## Pseudomonas aeruginosa PA5093 – Probable histidine/phenylalanine ammonia-lyase

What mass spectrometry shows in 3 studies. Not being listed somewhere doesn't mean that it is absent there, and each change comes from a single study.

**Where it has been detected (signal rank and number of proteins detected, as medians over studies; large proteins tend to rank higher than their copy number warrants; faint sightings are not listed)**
  cultured cells — no. 2100 of 3700 (2 studies, 1700 to 2500)

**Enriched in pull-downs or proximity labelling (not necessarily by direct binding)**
  heme probe IW02 vs DMSO [probe-labelled, biotin-enriched proteins from Pseudomonas aeruginosa PAO1 cells]: 2.3x (n=4)
  heme probe IW28 vs DMSO [probe-labelled, biotin-enriched proteins from Pseudomonas aeruginosa PAO1 cells]: 2.1x (n=4)